## CYRIB – CYFIP related Rac1 interactor B, Macaca fascicularis [A0A2K5VZ03]

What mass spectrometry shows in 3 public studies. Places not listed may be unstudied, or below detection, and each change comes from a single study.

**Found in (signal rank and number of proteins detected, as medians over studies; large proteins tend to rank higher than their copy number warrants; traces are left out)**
• cerebral cortex | no. 420 of 5300 (1 study)
• spinal cord | no. 440 of 5200 (1 study)
• liver | no. 2600 of 4300 (1 study)

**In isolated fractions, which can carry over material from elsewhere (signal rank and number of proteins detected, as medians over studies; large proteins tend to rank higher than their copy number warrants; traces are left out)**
• cerebral cortex, synaptosomes | no. 680 of 7900 (1 study)